== ZNF473 (Zinc finger protein 473), Homo sapiens [Q8WTR7] ==

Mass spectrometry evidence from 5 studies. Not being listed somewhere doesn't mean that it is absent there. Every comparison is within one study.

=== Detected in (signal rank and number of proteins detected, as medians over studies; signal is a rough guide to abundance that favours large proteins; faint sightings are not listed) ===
iPSC-derived cardiomyocytes	rank 3600 of 6000 (1 study)

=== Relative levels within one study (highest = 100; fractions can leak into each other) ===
ALL-PO cells 100, MOLT-13 cells 86, DND-41 cells 77, HPB-ALL cells 71, down to KARPAS-45 cells 37

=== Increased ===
human HT-1080 fibrosarcoma cells; elesclomol with CuCl2 vs vehicle (DMSO): 4x (n=3)

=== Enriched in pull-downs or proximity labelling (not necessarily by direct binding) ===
streptavidin pull-downs of biotinylated proteins from human RKO cells expressing TurboID-TRIM52 vs streptavidin pull-downs of biotinylated proteins from human RKO cells expressing TurboID-EGFP; TurboID-TRIM52 pull-down vs TurboID-EGFP pull-down, both with epoxomicin: quantified only in TRIM52 epoxomicin (n=3)

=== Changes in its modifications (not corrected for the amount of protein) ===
K290 acetylation (Q8WTR7): human HAP1 cells; MS-275 (3 µM, 6 h) vs untreated: 1.3x lower (n=3)